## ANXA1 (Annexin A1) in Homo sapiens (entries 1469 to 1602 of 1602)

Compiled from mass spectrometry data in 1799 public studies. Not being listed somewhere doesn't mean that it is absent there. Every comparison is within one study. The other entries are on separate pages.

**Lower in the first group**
SW620 vs SW480 cells — human SW620 colorectal adenocarcinoma cells vs human SW480 colorectal adenocarcinoma cells — 2.8x (n=3)
Sjögren's syndrome dry eye vs healthy subjects — tear fluid collected on Schirmer strips from human adults — 4.1x (n=6)
2% DMSO vs N2B27 medium without DMSO — human naive pluripotent stem cells differentiated in 2D culture toward trophectoderm — 2.1x
TNF plus Smac mimetic plus IDN-6556 (3 h) vs untreated — culture supernatant of human U937 cells — 3x (n=4)
TNF plus Smac mimetic plus IDN-6556 (7 h) vs untreated — culture supernatant of human U937 cells — 6.5x (n=4)
IDN-6556 added to TNF plus Smac mimetic (7 h) — culture supernatant of human U937 cells — 8.3x (n=4)
fibroid vs myometrium — uterine fibroid tissue from women undergoing surgery vs uterine myometrium tissue from women undergoing surgery for uterine fibroids — 1.6x (n=39)

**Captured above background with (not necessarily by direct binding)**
CAR-BirA BioID vs control construct — streptavidin pull-downs from human 16HBE bronchial epithelial cells — 14x (n=4)
HA-SARS-CoV-2 ORF3 pull-down vs control pull-down — anti-HA pull-downs from human A549 cells expressing HA-tagged viral proteins — 3.6x (n=4)
HA-SARS-CoV ORF3a pull-down vs control pull-down — anti-HA pull-downs from human A549 cells expressing HA-tagged viral proteins — 5.6x (n=4)
HA-SARS-CoV ORF3b pull-down vs control pull-down — anti-HA pull-downs from human A549 cells expressing HA-tagged viral proteins — 2.3x (n=4)
NCAP-GFP-His pull-down vs GFP-His alone, both untreated — anti-His pull-downs from human A549 lung carcinoma cells transfected with GFP-His-tagged constructs — 2.8x (n=3)
PLIN1-APEX2 labeling vs negative control without H2O2, both with forskolin — neutravidin pull-downs of biotinylated proteins from human adipocytes differentiated in culture from adipose-derived progenitor cells — quantified only in PLIN1 Fsk (n=3)
extracellular vesicles vs conditioned medium — extracellular vesicles from primary human adipose-derived stem/stromal cells cultured in serum-free medium vs conditioned medium of primary human adipose-derived stem/stromal cells cultured in serum-free medium — 39x (n=3)
CLN3-HA pull-down under starvation vs control pull-down — anti-HA immunoprecipitates from human ARPE19 cells with doxycycline-inducible CLN3-HA — 2.2x (n=3)
biotin-labelled surface pull-down vs no-biotin control — surface-biotinylated proteins from immortalized human astrocyte cell line — 18x (n=3)
1 µM EdU vs no EdU — EdU-labelled chromatin pull-downs from human cultured cells — quantified only in 1 µM EdU (n=3)
extracellular vesicles vs conditioned medium — extracellular vesicles from primary human dermal fibroblasts cultured in serum-free medium vs conditioned medium of primary human dermal fibroblasts cultured in serum-free medium — 90x (n=3)
STG-p62 pull-down vs p62 knockout pull-down — GFP-Trap pull-downs from the cytosolic fraction of human Hap1 cells — 4x (n=3)
STG-p62 pull-down vs p62 knockout pull-down — GFP-Trap pull-downs from the membranous fraction of human Hap1 cells — 4.1x (n=3)
RBM42-APEX2 pull-down vs parental control without APEX2, untreated — streptavidin pull-downs of biotinylated nuclear proteins from human HCT116 cells — 4.8x (n=3)
RBM42-APEX2 pull-down vs parental control without APEX2, both etoposide-treated — streptavidin pull-downs of biotinylated nuclear proteins from human HCT116 cells — 4.3x (n=3)
HUWE1 pull-down vs IgG control, parental cells — immunoprecipitates from parental human HCT116 cells — 4.8x (n=3)
HUWE1 pull-down vs IgG control, HUWE1-WT cells — immunoprecipitates from human HCT116 cells with the wild-type HUWE1 cysteine re-introduced at the endogenous locus — 3.2x (n=3)
ZC3H4-TurboID pull-down vs wild-type control pull-down — streptavidin pull-downs from human HCT116 cells — 8.1x (n=5)
UTP4-GFP pull-down vs control — anti-GFP pull-downs from human HCT116 cells — 2.1x (n=3)
PES1-GFP pull-down vs untagged control — anti-GFP pull-downs from human HCT116 cells — 2.4x (n=5)
RPN11-tag pull-down vs untagged wild-type control, both crosslinked — streptavidin pull-downs from human HCT116 cells — 3.2x (n=2)
EdU-biotin nascent DNA pull-down vs no biotin-azide control — nascent DNA iPOND pull-downs from human HCT116 cells — 2.5x (n=3)
YAP1 antibody IP in parental cells vs YAP1 antibody IP in YAP1 knockout cells — endogenous immunopurifications from human HEK293A cells — 4.3x (n=3)
TMEM192-3xHA vs TMEM192-2xFLAG IP, in parental cells — lysosome immunoprecipitations from human 293T cells expressing tagged TMEM192 — quantified only in PAR HA LysoIP (n=4)
FICD-FLAG pull-down vs untagged FICD control — anti-FLAG pull-downs from human HEK293T cells co-expressing FICD and PLD3 — 3.3x (n=3)
EMC1-myc (Bpa variants) pull-down vs empty vector control — anti-myc pull-downs from human HEK293T cells — 3.5x (n=4)
BBS4-GFP pull-down vs GFP alone — anti-GFP pull-downs from human HEK293T cells transfected with GFP constructs — quantified only in BBS4 bait (n=4)
AFG3L2-His pull-down vs cells without His-tagged bait — anti-His pull-downs from human HEK293T Flp-In T-REx cells after DSP cross-linking and digitonin lysis — 2.8x (n=4)
AFG3L2 E408Q-His pull-down vs cells without His-tagged bait — anti-His pull-downs from human HEK293T Flp-In T-REx cells after DSP cross-linking and digitonin lysis — 2.7x (n=4)
3D spheroids (tumor-initiating cell enriched) vs 2D culture — human L3.6pl pancreatic cancer cells — 2.9x (n=2)
DeltaPX-Tks5-BirA* pull-down vs BirA* alone pull-down — avidin pull-downs of biotinylated proteins from human MDA-MB-231 breast cancer cells stably expressing BirA* fusions, grown on gelatin with biotin — 2.2x (n=2)
galectin-9 IP vs isotype IgG IP — anti-galectin-9 immunoprecipitates from human monocyte-derived dendritic cells vs anti-IgG isotype control immunoprecipitates from human monocyte-derived dendritic cells — 6.2x (n=3)
Ac4GalNAz-labelled pull-down vs vehicle (DMSO) pull-down — streptavidin pull-downs of newly synthesized extracellular matrix proteins from human NCI-H358 lung carcinoma cell tumoroids — 2.4x (n=4)
Flag-VHL pull-down vs control pull-down — anti-FLAG pull-downs from human RCC4 cells — 2.4x (n=3)
TurboID-TRIM52 pull-down vs TurboID-EGFP pull-down, both untreated — streptavidin pull-downs of biotinylated proteins from human RKO cells expressing TurboID-TRIM52 vs streptavidin pull-downs of biotinylated proteins from human RKO cells expressing TurboID-EGFP — 2x (n=3)
TurboID-Δ40p53α pull-down vs TurboID alone — streptavidin pull-downs from human U2OS Flp-In T-REx cells expressing TurboID fusions, induced with tetracycline for 24 h — 3.9x (n=3)
APEX2-ULK1-K46I vs APEX2 alone, both tethered to mitochondria — APEX2 proximity-labelling streptavidin pull-downs from human U2OS Flp-In T-REx cells expressing mitochondria-anchored FRB-FIS1 — 4.9x (n=3)
biotin-labelled surface pull-down vs no-biotin control — surface-biotinylated proteins from human U-87 MG glioblastoma cells — 15x (n=3)

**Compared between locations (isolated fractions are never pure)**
embryonal carcinoma cells vs foreskin fibroblasts — Homo sapiens — 3.5x lower (n=3)
interfascicular matrix vs fascicles, old Achilles tendon — Homo sapiens Achilles tendon — quantified only in AT IFM old (n=4)
adipocyte-fraction EVs vs stromal vascular fraction EVs — Homo sapiens extracellular vesicles — 5.3x higher (n=11)
primary adipocytes vs stromal vascular fraction — Homo sapiens — 2.3x higher (n=7)
anion exchange late peak vs protein extract — guanidine-HCl extracts of thoracic aortic aneurysm tissue from patients — 5.9x lower (n=3)
anion exchange early peak vs protein extract — guanidine-HCl extracts of thoracic aortic aneurysm tissue from patients — 5.4x lower (n=3)
heparin cation exchange peak vs protein extract — guanidine-HCl extracts of thoracic aortic aneurysm tissue from patients — 2.3x lower (n=4)
EV-rich SEC fraction vs bulk protein SEC fraction — Homo sapiens ascites — 150x higher (n=12)
density fraction 4 (endo-lysosomal-enriched EVs) vs fraction 1 (plasma membrane-enriched EVs) — extracellular vesicles isolated by density gradient from postmortem brain tissue of individuals with Alzheimer's disease — 2x lower (n=8)
density fraction 7 (mitochondria-enriched EVs) vs fraction 4 (endo-lysosomal-enriched EVs) — extracellular vesicles isolated by density gradient from postmortem brain tissue of individuals with Alzheimer's disease — 2.1x lower (n=8)
density fraction 8 vs fraction 1 — extracellular vesicles isolated by density gradient from postmortem brain tissue of individuals with Alzheimer's disease — 4.9x lower (n=5)
immune-enriched vs tumor-enriched cellular neighborhood — archival FFPE triple-negative breast cancer tissue, laser-microdissected cellular neighborhoods — 2.1x higher (n=4)
CAF secretome vs colorectal cancer cell secretome — Homo sapiens culture medium — 1.4x higher (n=9)
P1 subpopulation vs unfractionated bulk sEVs — Homo sapiens cardiac progenitor cells extracellular vesicles — 2.6x higher (n=4)
P1 vs P2 subpopulation — small extracellular vesicles from human cardiac progenitor cell cultures, SEC-separated — 3.6x higher (n=4)
MAIT cells vs non-MAIT CD8+ T cells — FACS-sorted T cell populations from peripheral blood of healthy adult volunteers — 2.5x higher (n=3)
nucleus vs cytosol, resting cells — Homo sapiens CD4+ T cells — 6.6x lower (n=3)
membrane/organelle fraction vs cytosol, resting cells — Homo sapiens CD4+ T cells — 4x lower (n=3)
CD8+ T cells vs B cells — Homo sapiens — 44x higher (n=4)
artery vs adjacent parenchyma, non-demented control — Homo sapiens — 3x higher (n=4)
isolated cerebral vessels vs bulk cortical tissue — cortical brain tissue of healthy adult humans — 30x higher (n=4)
DCX-YFP positive vs negative cells, time point 3 — FACS-sorted cells from human cerebral organoids carrying a DCX-YFP reporter — 6.2x lower (n=3)
heavy EVs vs small EVs — conditioned medium of human DiFi colorectal cancer cells grown in a 3D hollow-fiber bioreactor — 5.5x lower (n=4)
non-vesicular fraction vs small EVs — conditioned medium of human DiFi colorectal cancer cells grown in a 3D hollow-fiber bioreactor — quantified only in Small EVs (n=4)
embryonic stem cells vs foreskin fibroblasts — Homo sapiens — 36x lower (n=3)
fibroblasts vs iPSCs — Homo sapiens — 7.6x higher (n=3)
foreskin fibroblasts vs H9 embryonic stem cells — Homo sapiens — 7.4x higher (n=3)
foreskin fibroblasts vs HS980 embryonic stem cells — Homo sapiens — 4.7x higher (n=3)
nuclear vs cytoplasmic fraction, mock-infected — Homo sapiens foreskin fibroblasts — 21x lower (n=3)
HCT116 vs HCT15 cells, both with BSA vehicle — Homo sapiens — 10x higher (n=6)
nuclear fraction vs cytoplasmic fraction — Homo sapiens HEK293F cells — 6x lower (n=4)
HepG2 cells vs PH5CH hepatocytes — Homo sapiens — 390x lower (n=3)
HT-29 cells vs iPSCs — Homo sapiens — 3.8x higher (n=3)
HUVECs vs iPSCs — Homo sapiens — 460x higher (n=3)
hiPS cells vs HEK293 cells, both carrying inducible KRAB-dCas9 — Homo sapiens — 4.4x lower (n=3)
neurites vs somata, wild-type ZNF804A — Homo sapiens iPSC-derived cortical neurons — 13x lower (n=5)
KURAMOCHI vs OVSAHO cells — Homo sapiens — 1.9x higher (n=6)
KURAMOCHI vs CAOV3 cells — Homo sapiens — 5x higher (n=6)
CD44-negative GLAST-negative oligodendrocyte-like cells vs CD44-positive GLAST-positive astrocyte-like cells — sorted cells of the IDH1-mutant astrocytoma-derived line LGG275 after growth factor withdrawal — 2.5x lower (n=3)
low-density vs normal-density neutrophils, both from G-CSF-treated donors — Homo sapiens — 2.3x lower (n=6)
MCF-7 vs HEK293 cells — Homo sapiens — 17x lower (n=3)
MDA-MB-231 exosomes vs MCF7 exosomes — Homo sapiens extracellular vesicles — 22x higher (n=4)
islets vs exocrine tissue, non-pregnant — Homo sapiens — 1.7x lower (n=6)
stroma vs tumor epithelium — Homo sapiens — 1.7x higher (n=15)
PC3 vs 22RV1 cells, both vehicle controls in full medium — Homo sapiens — 5.7x higher (n=2)
red blood cells vs dermal interstitial fluid — Homo sapiens — 4.7x higher (n=5)
regulatory T cells vs conventional CD4+ T cells — Homo sapiens — 2.3x lower (n=3)
RKO cells vs iPSCs — Homo sapiens — 2.8x lower (n=3)
tumor cell compartment vs stroma compartment, primary tumor — Homo sapiens — 8.8x lower (n=12)
small extracellular vesicles vs cell lysate — human SW480 colorectal cancer cells — 4.2x higher (n=3)
large extracellular vesicles vs cell lysate — human SW480 colorectal cancer cells — 4x higher (n=3)
small membrane-bound remnants vs cell lysate — human SW480 colorectal cancer cells — 1.6x higher (n=3)
small extracellular vesicles vs cell lysate — human SW620 colorectal cancer cells — 2x lower (n=3)
small membrane-bound remnants vs cell lysate — human SW620 colorectal cancer cells — 2.2x lower (n=3)
extruded nanovesicles vs whole cell lysate — Homo sapiens trophectoderm stem cells — 26x lower (n=5)
white matter vs cortex in control brain — laser-microdissected formalin-fixed post-mortem human brain tissue — 4.3x higher (n=3)

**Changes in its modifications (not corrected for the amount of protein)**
K214 ubiquitylation (GlyGly on lysine) (P04083): atrial fibrillation vs sinus rhythm — left atrial appendage tissue of patients undergoing cardiac valve surgery — 1.5x higher (n=3)
K239 acetylation (P04083): MS-275 (3 µM, 24 h) vs untreated — human HAP1 cells — 1.4x higher (n=3)
K239 acetylation (P04083): catalytically inactive HDAC2 transgene vs wild type — human HAP1 cells — 1.8x higher (n=3)
K239 acetylation (P04083): HDAC3 knockout with catalytically inactive HDAC3 vs wild type — human HAP1 cells — 2.5x higher (n=3)
K262 acetylation (P04083): catalytically inactive HDAC2 transgene vs wild type — human HAP1 cells — 1.7x higher (n=3)
K262 acetylation (P04083): HDAC3 knockout with catalytically inactive HDAC3 vs wild type — human HAP1 cells — 1.9x higher (n=3)
K269 acetylation (P04083): HDAC3 knockout with catalytically inactive HDAC3 vs wild type — human HAP1 cells — 2.1x higher (n=3)
K281 acetylation (P04083): catalytically inactive HDAC2 transgene vs wild type — human HAP1 cells — 1.8x higher (n=3)
K281 acetylation (P04083): HDAC3 knockout with catalytically inactive HDAC3 vs wild type — human HAP1 cells — 2.3x higher (n=3)
K287 acetylation (P04083): MS-275 (3 µM, 24 h) vs untreated — human HAP1 cells — 1.3x higher (n=3)
K287 acetylation (P04083): catalytically inactive HDAC2 transgene vs wild type — human HAP1 cells — 1.7x higher (n=3)
K287 acetylation (P04083): HDAC3 knockout with catalytically inactive HDAC3 vs wild type — human HAP1 cells — 2.1x higher (n=3)
K29 ubiquitination (GlyGly on lysine) (P04083): serpinc1 overexpression vs control lentivirus — human HepG2 cells stably transduced with lentivirus — 2.9x higher (n=3)
K53 acetylation (P04083): HDAC2 knockout with catalytically inactive HDAC2 vs wild type — human HAP1 cells — 1.6x lower (n=3)
K97 acetylation (P04083): MS-275 (3 µM, 24 h) vs untreated — human HAP1 cells — 1.4x higher (n=3)
K97 acetylation (P04083): catalytically inactive HDAC2 transgene vs wild type — human HAP1 cells — 1.7x higher (n=3)
K97 acetylation (P04083): HDAC2 knockout with catalytically inactive HDAC2 vs wild type — human HAP1 cells — 2x lower (n=3)
K97 acetylation (P04083): HDAC3 knockout with catalytically inactive HDAC3 vs wild type — human HAP1 cells — 1.9x higher (n=3)
S173 phosphorylation (P04083): copanlisib plus subasumstat (24 h) vs vehicle control (24 h) — human pancreatic ductal adenocarcinoma cells — 1.6x higher (n=3)
S34 phosphorylation (P04083): cisplatin for 24 h vs untreated, V5-CT45 cells — human OVCAR5 ovarian cancer cells — 1.8x lower (n=4)
S37 phosphorylation (P04083): calcium ionophore-derived EVs (30 min) vs PBS — human HMEC-1 microvascular endothelial cells — 1.9x lower (n=3)
S37 phosphorylation (P04083): cisplatin for 24 h vs untreated, V5-CT45 cells — human OVCAR5 ovarian cancer cells — 1.8x lower (n=4)
S37 phosphorylation (P04083): DYRK1B-SFB overexpression (doxycycline, 36 h) vs DYRK1B control line — human RPE1 epithelial cells — 1.5x higher (n=2)
S37 phosphorylation (P04083): DYRK1A(WT)-SFB overexpression vs parental — human RPE-1 retinal pigment epithelial cells — 1.6x higher (n=4)
S37 phosphorylation (P04083): kinase-dead DYRK1A(K188R)-SFB vs wild-type DYRK1A-SFB overexpression — human RPE-1 retinal pigment epithelial cells — 1.5x lower (n=4)
S46 phosphorylation (P04083): 2 µM rosiglitazone vs solvent control — differentiated human SGBS adipocytes at day 12 — 7.6x higher (n=4)
T145 phosphorylation (P04083): Salmonella infection (30 min) vs uninfected — human HCT116 cells — 1.6x higher (n=3)
T216 phosphorylation (P04083): glucagon vs vehicle — human hepatocellular carcinoma cells, phosphopeptide-enriched — 16x higher (n=4)
T216 phosphorylation (P04083): copanlisib (24 h) vs vehicle control (24 h) — human pancreatic ductal adenocarcinoma cells — 1.6x higher (n=3)
T216 phosphorylation (P04083): copanlisib plus subasumstat (24 h) vs vehicle control (24 h) — human pancreatic ductal adenocarcinoma cells — 1.9x higher (n=3)
T24 phosphorylation (P04083): okadaic acid vs untreated — human retinal pigment epithelial cells — 1.8x higher (n=3)
Y207 phosphorylation (P04083): osimertinib-resistant AZR3 vs sensitive parental, both DMSO-treated — human H1975 lung adenocarcinoma cells — 1.9x lower (n=3)
Y207 phosphorylation (P04083): Src expression vs mock — human SW620 colon cancer cells transduced with retroviral vectors — 6.9x higher (n=2)